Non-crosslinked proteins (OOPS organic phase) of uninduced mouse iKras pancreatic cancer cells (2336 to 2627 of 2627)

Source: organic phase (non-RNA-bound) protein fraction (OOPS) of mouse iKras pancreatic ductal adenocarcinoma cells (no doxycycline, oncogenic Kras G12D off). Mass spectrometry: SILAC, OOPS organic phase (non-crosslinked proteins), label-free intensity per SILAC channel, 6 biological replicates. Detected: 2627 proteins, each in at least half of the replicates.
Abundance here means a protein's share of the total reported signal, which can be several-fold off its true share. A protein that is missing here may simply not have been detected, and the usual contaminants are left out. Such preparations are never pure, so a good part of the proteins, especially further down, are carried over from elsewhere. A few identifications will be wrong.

2336. Dlg1 [Q811D0]; 6.2 ppm, usual location: cell membrane and basolateral cell membrane
2337. Hexim1 [Q8R409]; 6.2 ppm, usual location: nucleus and cytoplasm
2338. Exosc5 [Q9CRA8]; 6.2 ppm, usual location: nucleus and nucleolus
2339. Akap13 [E9Q394]; 6.1 ppm, usual location: cytoplasm and cytosol
2340. Sin3a [Q60520]; 6.1 ppm, usual location: nucleus and nucleolus
2341. Naa30 [Q8CES0]; 6.1 ppm, usual location: cytoplasm and nucleus
2342. Dbr1 [Q923B1]; 6.1 ppm, usual location: nucleus
2343. Mospd2 [Q9CWP6]; 6 ppm, usual location: endoplasmic reticulum
2344. Ndufaf2 [Q59J78]; 6 ppm, usual location: mitochondrion
2345. Pofut2 [Q8VHI3]; 6 ppm, usual location: endoplasmic reticulum and Golgi
2346. Zc3h13 [E9Q784]; 6 ppm, usual location: nucleus and nucleoplasm
2347. Map4k4 [P97820]; 6 ppm, usual location: cytoplasm
2348. Ist1 [Q9CX00]; 6 ppm, usual location: cytoplasmic vesicle and cytoplasm
2349. Ncbp1 [Q3UYV9]; 6 ppm, usual location: nucleus and cytoplasm
2350. Gpatch11 [Q3UFS4]; 6 ppm, usual location: chromosome and centromere
2351. Ppp2r1b [Q7TNP2]; 6 ppm
2352. Pelo [Q80X73]; 5.9 ppm, usual location: cytoplasm
2353. Ubxn6 [Q99PL6]; 5.9 ppm, usual location: cytoplasm and cytosol
2354. Bag1 [Q60739]; 5.9 ppm, usual location: nucleus and cytoplasm
2355. Hspb6 [Q5EBG6]; 5.9 ppm, usual location: cytoplasm and nucleus
2356. Erc1 [Q99MI1]; 5.9 ppm, usual location: cytoplasm and cytoskeleton
2357. Rrp7a [Q9D1C9]; 5.9 ppm, usual location: nucleus and nucleolus
2358. Cdan1 [Q8CC12]; 5.9 ppm, usual location: cytoplasm and nucleus
2359. Tmem214 [Q8BM55]; 5.9 ppm, usual location: endoplasmic reticulum
2360. Gatad2a [Q8CHY6]; 5.8 ppm, usual location: nucleus and chromosome
2361. Armc6 [Q8BNU0]; 5.8 ppm
2362. Exosc1 [Q9DAA6]; 5.8 ppm, usual location: nucleus and nucleolus
2363. Denr [Q9CQJ6]; 5.8 ppm, usual location: cytoplasm
2364. Kctd5 [Q8VC57]; 5.8 ppm, usual location: cytoplasm and cytosol
2365. Lrrfip2 [Q91WK0]; 5.8 ppm
2366. Srbd1 [Q497V5]; 5.7 ppm
2367. Pole4 [Q9CQ36]; 5.7 ppm, usual location: nucleus
2368. Rbfox2 [Q8BP71]; 5.7 ppm, usual location: nucleus and cytoplasm
2369. Ncaph [Q8C156]; 5.7 ppm, usual location: nucleus and cytoplasm
2370. Rbm38/Rbm24 [Q62176]; 5.6 ppm, usual location: cytoplasm and cytosol
2371. Zw10 [O54692]; 5.6 ppm, usual location: cytoplasm and endoplasmic reticulum
2372. Kri1 [Q8VDQ9]; 5.6 ppm
2373. Map2k2 [Q63932]; 5.6 ppm, usual location: cytoplasm and membrane
2374. Nup58 [Q8R332]; 5.6 ppm, usual location: nucleus and nuclear pore complex
2375. Reps1 [O54916]; 5.6 ppm, usual location: membrane and clathrin-coated pit
2376. Clasp1 [Q80TV8]; 5.6 ppm, usual location: cytoplasm and cytoskeleton
2377. Osbpl9 [A2A8Z1]; 5.5 ppm, usual location: late endosome membrane and Golgi
2378. Rsrc2 [A2RTL5]; 5.5 ppm
2379. Samm50 [Q8BGH2]; 5.5 ppm, usual location: mitochondrion and cytoplasm
2380. Carmil1 [Q6EDY6]; 5.5 ppm, usual location: cytoplasm and cytoskeleton
2381. Myo5b [P21271]; 5.5 ppm, usual location: cytoplasm
2382. Nfs1 [Q9Z1J3]; 5.5 ppm, usual location: mitochondrion
2383. Ehd2 [Q8BH64]; 5.5 ppm, usual location: cell membrane and membrane
2384. Ptpn1 [P35821]; 5.4 ppm, usual location: endoplasmic reticulum
2385. Eif4enif1 [Q9EST3]; 5.4 ppm, usual location: cytoplasm and nucleus
2386. Sh3kbp1 [Q8R550]; 5.4 ppm, usual location: cytoplasm and cytoskeleton
2387. Nckap1 [P28660]; 5.4 ppm, usual location: cell membrane and cell projection
2388. Pole3 [Q9JKP7]; 5.4 ppm, usual location: nucleus
2389. Exosc7 [Q9D0M0]; 5.4 ppm, usual location: nucleus and nucleolus
2390. Gapvd1 [Q6PAR5]; 5.4 ppm, usual location: membrane and endosome
2391. Syf2 [Q9D198]; 5.4 ppm, usual location: nucleus
2392. Gtf2f1 [Q3THK3]; 5.4 ppm, usual location: nucleus
2393. Nenf [Q9CQ45]; 5.4 ppm, usual location: secreted and extracellular space
2394. Camsap2 [Q8C1B1]; 5.4 ppm, usual location: cytoplasm and cytoskeleton
2395. Scaf1 [Q5U4C3]; 5.4 ppm, usual location: nucleus
2396. Epb41l5 [Q8BGS1]; 5.4 ppm, usual location: cytoplasm and cell junction
2397. Scly [Q9JLI6]; 5.4 ppm, usual location: cytoplasm and cytosol
2398. Lnpk [Q7TQ95]; 5.4 ppm, usual location: endoplasmic reticulum
2399. Zranb2 [Q9R020]; 5.4 ppm, usual location: nucleus
2400. Stx16 [Q8BVI5]; 5.3 ppm, usual location: Golgi
2401. Tsnax [Q9QZE7]; 5.3 ppm, usual location: cytoplasm and perinuclear region
2402. Luc7l3 [Q5SUF2]; 5.2 ppm, usual location: nucleus
2403. Tmco1 [Q921L3]; 5.2 ppm, usual location: endoplasmic reticulum and Golgi
2404. Gclc [P97494]; 5.2 ppm
2405. Prkar2a [P12367]; 5.2 ppm, usual location: cytoplasm and cell membrane
2406. Tnrc6b [Q8BKI2]; 5.2 ppm, usual location: cytoplasm and p-body
2407. Slc4a1ap [Q5BKS1]; 5.2 ppm
2408. Lamc2 [Q61092]; 5 ppm, usual location: secreted and extracellular space
2409. Dcaf8 [Q8N7N5]; 5 ppm, usual location: nucleus and cytoplasm
2410. Patj [Q63ZW7]; 5 ppm, usual location: cell junction and tight junction
2411. Tars2 [Q3UQ84]; 5 ppm, usual location: mitochondrion
2412. Igfbp4 [P47879]; 5 ppm, usual location: secreted
2413. Cic [Q924A2]; 5 ppm, usual location: nucleus
2414. Ccnb1 [P24860]; 4.9 ppm, usual location: cytoplasm and nucleus
2415. Crnkl1 [P63154]; 4.9 ppm, usual location: nucleus
2416. Strn [O55106]; 4.9 ppm, usual location: cytoplasm and membrane
2417. Rbm15 [Q0VBL3]; 4.9 ppm, usual location: nucleus and nucleoplasm
2418. Acot13 [Q9CQR4]; 4.9 ppm, usual location: cytoplasm and cytosol
2419. Kifc1 [Q9QWT9]; 4.8 ppm, usual location: nucleus and cytoplasm
2420. Exosc10 [P56960]; 4.8 ppm, usual location: cytoplasm and nucleus
2421. Klc2 [O88448]; 4.8 ppm, usual location: cytoplasm and cytoskeleton
2422. Hdhd2 [Q3UGR5]; 4.8 ppm
2423. Hdgfl2 [Q3UMU9]; 4.8 ppm, usual location: cytoplasm and nucleus
2424. Gripap1 [Q8VD04]; 4.8 ppm, usual location: early endosome membrane and recycling endosome membrane
2425. Supt5h [O55201]; 4.8 ppm, usual location: nucleus
2426. Mrpl53 [Q9D1H8]; 4.8 ppm, usual location: mitochondrion
2427. Dnajc7 [Q9QYI3]; 4.7 ppm, usual location: cytoplasm and nucleus
2428. Nfkbib [Q60778]; 4.7 ppm, usual location: cytoplasm and nucleus
2429. Smarcad1 [Q04692]; 4.7 ppm, usual location: nucleus and chromosome
2430. Scyl1 [Q9EQC5]; 4.6 ppm, usual location: cytoplasm and cytoskeleton
2431. Prkar2b [P31324]; 4.6 ppm, usual location: cytoplasm and cell membrane
2432. Pmvk [Q9D1G2]; 4.6 ppm, usual location: cytoplasm and cytosol
2433. Celf2 [Q9Z0H4]; 4.6 ppm, usual location: nucleus and cytoplasm
2434. Trmt2a [Q8BNV1]; 4.6 ppm, usual location: cytoplasm and cytosol
2435. Frg1 [P97376]; 4.5 ppm, usual location: nucleus and cajal body
2436. Nsd3 [Q6P2L6]; 4.5 ppm, usual location: nucleus and chromosome
2437. Tbc1d13 [Q8R3D1]; 4.5 ppm, usual location: membrane and cytoplasm
2438. Mepce [Q8K3A9]; 4.5 ppm, usual location: nucleus
2439. Dido1 [Q8C9B9]; 4.5 ppm, usual location: cytoplasm and nucleus
2440. Stk4 [Q9JI11]; 4.5 ppm, usual location: cytoplasm and nucleus
2441. Plpbp [Q9Z2Y8]; 4.5 ppm
2442. Tprkb [Q8QZZ7]; 4.4 ppm, usual location: cytoplasm and cytosol
2443. Grk2 [Q99MK8]; 4.4 ppm, usual location: cytoplasm and cell membrane
2444. Atg16l1 [Q8C0J2]; 4.4 ppm, usual location: cytoplasm and preautophagosomal structure membrane
2445. Cdkn2aip [Q8BI72]; 4.4 ppm, usual location: nucleus and nucleoplasm
2446. Cop1 [Q9R1A8]; 4.4 ppm, usual location: nucleus and cytoplasm
2447. Nid1 [P10493]; 4.4 ppm, usual location: secreted and extracellular space
2448. Mrpl19 [Q9D338]; 4.4 ppm, usual location: mitochondrion
2449. Mknk1 [O08605]; 4.4 ppm
2450. Vps50 [Q8CI71]; 4.4 ppm, usual location: recycling endosome and membrane
2451. Fuom [Q8R2K1]; 4.3 ppm
2452. Cnot9 [Q9JKY0]; 4.3 ppm, usual location: nucleus and cytoplasm
2453. Trim56 [Q80VI1]; 4.3 ppm, usual location: cytoplasm
2454. Lsg1 [Q3UM18]; 4.3 ppm, usual location: cytoplasm and endoplasmic reticulum
2455. Babam2 [Q8K3W0]; 4.3 ppm, usual location: cytoplasm and nucleus
2456. Ilvbl [Q8BU33]; 4.3 ppm, usual location: endoplasmic reticulum
2457. Mex3d [Q3UE17]; 4.3 ppm, usual location: cytoplasm and nucleus
2458. Ncbp3 [Q8BZR9]; 4.3 ppm, usual location: nucleus and cytoplasm
2459. Kif2c [Q922S8]; 4.2 ppm, usual location: cytoplasm and cytoskeleton
2460. Casp9 [Q8C3Q9]; 4.2 ppm
2461. Rpl37a [P61514]; 4.1 ppm, usual location: cytoplasm
2462. Lsm12 [Q9D0R8]; 4.1 ppm, usual location: cytoplasm
2463. Tubb4a [Q9D6F9]; 4.1 ppm, usual location: cytoplasm and cytoskeleton
2464. Fam89b [Q9QUI1]; 4.1 ppm, usual location: cytoplasm and cell projection
2465. Cnot2 [Q8C5L3]; 4.1 ppm, usual location: cytoplasm and nucleus
2466. Gnl1 [P36916]; 4.1 ppm
2467. Agfg2 [Q80WC7]; 4.1 ppm
2468. Rrp9 [Q91WM3]; 4.1 ppm, usual location: nucleus and nucleolus
2469. Rab5a [Q9CQD1]; 4.1 ppm, usual location: cell membrane and early endosome membrane
2470. Pex5 [O09012]; 4.1 ppm, usual location: cytoplasm and cytosol
2471. Gphn [Q8BUV3]; 4 ppm, usual location: postsynaptic cell membrane and cell membrane
2472. Ufd1 [P70362]; 4 ppm, usual location: nucleus and cytoplasm
2473. Sms [P97355]; 4 ppm
2474. Kdm4a [Q8BW72]; 4 ppm, usual location: nucleus
2475. Ccdc91 [Q9D8L5]; 4 ppm, usual location: membrane and Golgi
2476. Mtcl1 [Q3UHU5]; 4 ppm, usual location: lateral cell membrane and apical cell membrane
2477. Polr2l [P62876]; 4 ppm, usual location: nucleus and nucleolus
2478. Cldn2 [O88552]; 4 ppm, usual location: cell junction and tight junction
2479. Med12 [A2AGH6]; 3.9 ppm, usual location: nucleus
2480. Mrpl2 [Q9D773]; 3.9 ppm, usual location: mitochondrion
2481. Mta3 [Q924K8]; 3.9 ppm, usual location: nucleus and cytoplasm
2482. Cgnl1 [Q6AW69]; 3.9 ppm, usual location: cell junction and tight junction
2483. Exoc5 [Q3TPX4]; 3.9 ppm, usual location: cytoplasm and midbody
2484. Mrpl21 [Q9D1N9]; 3.8 ppm, usual location: mitochondrion
2485. Akap8l [Q9R0L7]; 3.8 ppm, usual location: nucleus and pml body
2486. Anln [Q8K298]; 3.8 ppm, usual location: nucleus and cytoplasm
2487. Cdk2ap1 [O35207]; 3.8 ppm, usual location: nucleus and chromosome
2488. Nubp2 [Q9R061]; 3.7 ppm, usual location: nucleus and cytoplasm
2489. Lrpap1 [P55302]; 3.7 ppm, usual location: rough endoplasmic reticulum lumen and endoplasmic reticulum
2490. Ube3c [Q80U95]; 3.7 ppm
2491. Anapc1 [P53995]; 3.7 ppm
2492. Rasa3 [Q60790]; 3.7 ppm
2493. Krr1 [Q8BGA5]; 3.7 ppm, usual location: nucleus and nucleolus
2494. Hibch [Q8QZS1]; 3.7 ppm, usual location: mitochondrion
2495. Tut1 [Q8R3F9]; 3.7 ppm, usual location: nucleus and nucleolus
2496. Riox1 [Q9JJF3]; 3.7 ppm, usual location: nucleus and nucleolus
2497. Sec24d [Q6NXL1]; 3.6 ppm
2498. Slc12a2 [P55012]; 3.6 ppm, usual location: basolateral cell membrane
2499. Arhgap12 [Q8C0D4]; 3.6 ppm
2500. Atf1 [P81269]; 3.6 ppm, usual location: nucleus
2501. Bcl2l1 [Q64373]; 3.6 ppm, usual location: mitochondrion and nucleus
2502. Wdr75 [Q3U821]; 3.6 ppm, usual location: nucleus and nucleolus
2503. Tnfaip3 [Q60769]; 3.5 ppm, usual location: cytoplasm and nucleus
2504. Nol4l [Q6DIB4]; 3.5 ppm
2505. Znf598 [Q80YR4]; 3.5 ppm, usual location: cytoplasm and cytosol
2506. Hacd2 [Q9D3B1]; 3.5 ppm, usual location: endoplasmic reticulum
2507. Pfkp [Q9WUA3]; 3.5 ppm, usual location: cytoplasm
2508. Imp4 [Q8VHZ7]; 3.5 ppm, usual location: nucleus and nucleolus
2509. Smad1 [P70340]; 3.5 ppm, usual location: cytoplasm and nucleus
2510. Dab2ip [Q3UHC7]; 3.4 ppm, usual location: cytoplasm and cell membrane
2511. Etv6 [P97360]; 3.4 ppm, usual location: nucleus
2512. Elac2 [Q80Y81]; 3.4 ppm, usual location: mitochondrion and nucleus
2513. Gmppa [Q922H4]; 3.4 ppm, usual location: cytoplasm
2514. Man2b2 [O54782]; 3.4 ppm, usual location: secreted
2515. Bloc1s4 [Q8VED2]; 3.4 ppm, usual location: cytoplasm
2516. Ccna2/Ccna1 [P51943]; 3.4 ppm, usual location: nucleus and cytoplasm
2517. Asap1 [Q9QWY8]; 3.4 ppm, usual location: cytoplasm and membrane
2518. Mrpl11 [Q9CQF0]; 3.3 ppm, usual location: mitochondrion
2519. Rprd2 [Q6NXI6]; 3.3 ppm
2520. Gemin2 [Q9CQQ4]; 3.3 ppm, usual location: nucleus and gem
2521. Dph1 [Q5NCQ5]; 3.3 ppm, usual location: nucleus and cytoplasm
2522. Fth1 [P09528]; 3.3 ppm, usual location: cytoplasm and cytoplasmic vesicle
2523. Wasf1 [Q8R5H6]; 3.3 ppm, usual location: cytoplasm and cytoskeleton
2524. Capn5 [O08688]; 3.3 ppm
2525. Wdr13 [Q91V09]; 3.3 ppm, usual location: nucleus
2526. Arhgef18 [Q6P9R4]; 3.3 ppm, usual location: cytoplasm and cytoskeleton
2527. Tada3 [Q8R0L9]; 3.3 ppm, usual location: nucleus
2528. Cc2d1b [Q8BRN9]; 3.2 ppm, usual location: nucleus
2529. Kmt2b [O08550]; 3.2 ppm, usual location: nucleus
2530. Pi4k2a [Q2TBE6]; 3.2 ppm, usual location: Golgi and membrane raft
2531. Mrps35 [Q8BJZ4]; 3.2 ppm, usual location: mitochondrion
2532. Arsa [P50428]; 3.2 ppm, usual location: endoplasmic reticulum and lysosome
2533. Tor1b [Q9ER41]; 3.1 ppm, usual location: endoplasmic reticulum and nucleus
2534. Ech1 [O35459]; 3.1 ppm, usual location: mitochondrion and peroxisome
2535. Med11 [Q9D8C6]; 3.1 ppm, usual location: nucleus
2536. Mettl13 [Q91YR5]; 3.1 ppm, usual location: cytoplasm and nucleus
2537. Erlec1 [Q8VEH8]; 3 ppm, usual location: endoplasmic reticulum
2538. Bicc1 [Q99MQ1]; 3 ppm, usual location: cytoplasm
2539. Psmf1 [Q8BHL8]; 3 ppm, usual location: cytoplasm and endoplasmic reticulum
2540. Kdm1a [Q6ZQ88]; 3 ppm, usual location: nucleus and chromosome
2541. Rfc1 [P35601]; 3 ppm, usual location: nucleus
2542. Maff [O54791]; 3 ppm, usual location: nucleus
2543. Abi2 [P62484]; 2.9 ppm, usual location: cell projection and lamellipodium
2544. Chaf1a [Q9QWF0]; 2.9 ppm, usual location: nucleus
2545. Epha4 [Q03137]; 2.9 ppm, usual location: cell membrane and cell projection
2546. Sh3bp4 [Q921I6]; 2.9 ppm, usual location: membrane and clathrin-coated pit
2547. Rbm42 [Q91V81]; 2.8 ppm, usual location: nucleus and cytoplasm
2548. Rock1 [P70335]; 2.8 ppm, usual location: cytoplasm and cytoskeleton
2549. Cog1 [Q9Z160]; 2.8 ppm, usual location: Golgi
2550. Tbcc [Q8VCN9]; 2.8 ppm, usual location: cytoplasm
2551. Stambp [Q9CQ26]; 2.7 ppm, usual location: nucleus and membrane
2552. Grk6/Grk5 [O70293]; 2.7 ppm, usual location: membrane
2553. Q6PIU9 Uncharacterized protein FLJ45252 homolog; 2.7 ppm
2554. Cpne8 [Q9DC53]; 2.7 ppm
2555. Ddx52 [Q8K301]; 2.7 ppm, usual location: nucleus and nucleolus
2556. Nhp2 [Q9CRB2]; 2.7 ppm, usual location: nucleus and nucleolus
2557. Pmf1 [Q9CPV5]; 2.6 ppm, usual location: nucleus and chromosome
2558. Akr1b7 [P21300]; 2.6 ppm, usual location: cytoplasm
2559. Slc12a7 [Q9WVL3]; 2.6 ppm, usual location: cell membrane
2560. Rpusd2 [Q149F1]; 2.6 ppm
2561. Htatsf1 [Q8BGC0]; 2.6 ppm, usual location: nucleus and chromosome
2562. Mnt [O08789]; 2.5 ppm, usual location: nucleus
2563. Ttc27 [Q8CD92]; 2.5 ppm
2564. Chtf18 [Q8BIW9]; 2.5 ppm, usual location: nucleus
2565. Ddrgk1 [Q80WW9]; 2.5 ppm, usual location: endoplasmic reticulum
2566. Wdr11 [Q8K1X1]; 2.4 ppm, usual location: cytoplasm and cytoskeleton
2567. Vwa8 [Q8CC88]; 2.4 ppm, usual location: mitochondrion
2568. Gemin7 [Q9CWY4]; 2.3 ppm, usual location: nucleus and nucleoplasm
2569. Sik3 [Q6P4S6]; 2.3 ppm, usual location: cytoplasm
2570. Tns4 [Q8BZ33]; 2.3 ppm, usual location: cell junction and focal adhesion
2571. Tubgcp2 [Q921G8]; 2.3 ppm, usual location: cytoplasm and cytoskeleton
2572. Mindy3 [Q9CV28]; 2.3 ppm, usual location: nucleus
2573. Psmg2 [Q9EST4]; 2.3 ppm, usual location: nucleus
2574. Hax1 [O35387]; 2.2 ppm, usual location: mitochondrion and endoplasmic reticulum
2575. E2f4 [Q8R0K9]; 2.2 ppm, usual location: nucleus
2576. Stag1 [Q9D3E6]; 2.2 ppm, usual location: nucleus and chromosome
2577. Brd1 [G5E8P1]; 2.2 ppm, usual location: nucleus and chromosome
2578. Sntb2 [Q61235]; 2.1 ppm, usual location: membrane and cytoplasmic vesicle
2579. Sptlc1 [O35704]; 2.1 ppm, usual location: endoplasmic reticulum
2580. Snrnp27 [Q8K194]; 2.1 ppm, usual location: nucleus
2581. Itgav [P43406]; 2.1 ppm, usual location: cell membrane and cell junction
2582. Nsmce2 [Q91VT1]; 2.1 ppm, usual location: nucleus and chromosome
2583. Vps52 [Q8C754]; 2.1 ppm, usual location: Golgi and endosome membrane
2584. Prpf40a [Q9R1C7]; 2 ppm, usual location: nucleus
2585. Cemip2 [Q5FWI3]; 2 ppm, usual location: cell membrane
2586. Knstrn [Q9D9Z1]; 2 ppm, usual location: nucleus and chromosome
2587. Spcs2 [Q9CYN2]; 1.9 ppm, usual location: endoplasmic reticulum
2588. Samd4b [Q80XS6]; 1.9 ppm, usual location: cytoplasm and nucleus
2589. Zbtb7a [O88939]; 1.9 ppm, usual location: nucleus
2590. Gcc2 [Q8CHG3]; 1.9 ppm, usual location: cytoplasm and Golgi
2591. Tspan15 [F7BWT7]; 1.9 ppm, usual location: cell membrane and late endosome membrane
2592. Naprt [Q8CC86]; 1.9 ppm, usual location: cytoplasm and cytosol
2593. Hdac6 [Q9Z2V5]; 1.9 ppm, usual location: cytoplasm and cytoskeleton
2594. Racgap1 [Q9WVM1]; 1.8 ppm, usual location: nucleus and cytoplasm
2595. Uaca [Q8CGB3]; 1.7 ppm, usual location: nucleus and cytoplasm
2596. Abl2 [Q4JIM5]; 1.7 ppm, usual location: cytoplasm and cytoskeleton
2597. Elmo1 [Q8BPU7]; 1.7 ppm, usual location: cytoplasm and cell membrane
2598. Lama5 [Q61001]; 1.6 ppm, usual location: secreted and extracellular space
2599. Pmm1 [O35621]; 1.6 ppm, usual location: cytoplasm
2600. Nkiras2 [Q9CR56]; 1.6 ppm, usual location: cytoplasm
2601. Axl [Q00993]; 1.6 ppm, usual location: cell membrane
2602. Akap1 [O08715]; 1.5 ppm, usual location: mitochondrion and endoplasmic reticulum
2603. Irf3 [P70671]; 1.5 ppm, usual location: cytoplasm and nucleus
2604. Ccnd1 [P25322]; 1.5 ppm, usual location: nucleus and cytoplasm
2605. Pclaf [Q9CQX4]; 1.5 ppm, usual location: nucleus and cytoplasm
2606. Slc25a22 [Q9D6M3]; 1.4 ppm, usual location: mitochondrion
2607. Tcf3 [P15806]; 1.4 ppm, usual location: nucleus
2608. Srp19 [Q9D7A6]; 1.3 ppm, usual location: cytoplasm and nucleus
2609. Inip [Q3TXT3]; 1.3 ppm, usual location: nucleus
2610. Dnaaf5 [B9EJR8]; 1.3 ppm, usual location: cytoplasm and cytoplasmic granule
2611. Trim26 [Q99PN3]; 1.3 ppm, usual location: cytoplasm and nucleus
2612. Nfkbie [O54910]; 1.1 ppm, usual location: cytoplasm
2613. Rilpl1 [Q9JJC6]; 1 ppm, usual location: cytoplasm and cytosol
2614. Znf281 [Q99LI5]; 1 ppm, usual location: nucleus
2615. Igfbp3 [P47878]; 0.99 ppm, usual location: secreted
2616. Ipo8 [Q7TMY7]; 0.9 ppm, usual location: cytoplasm and nucleus
2617. Wfdc2 [Q9DAU7]; 0.9 ppm, usual location: secreted
2618. Otud4 [B2RRE7]; 0.76 ppm, usual location: cytoplasm and nucleus
2619. Tomm6 [Q9CQN3]; 0.71 ppm, usual location: mitochondrion
2620. Exoc6b [A6H5Z3]; 0.71 ppm
2621. Nubp1 [Q9R060]; 0.7 ppm, usual location: cytoplasm and nucleus
2622. Baz2b [A2AUY4]; 0.6 ppm, usual location: nucleus
2623. Aurka [P97477]; 0.6 ppm, usual location: cytoplasm and cytoskeleton
2624. Trim24 [Q64127]; 0.58 ppm, usual location: nucleus and cytoplasm
2625. Dlg5 [E9Q9R9]; 0.47 ppm, usual location: cell junction and cell membrane
2626. Pon3 [Q62087]; 0.47 ppm, usual location: secreted and extracellular space
2627. Esrra [O08580]; 0.35 ppm, usual location: nucleus and cytoplasm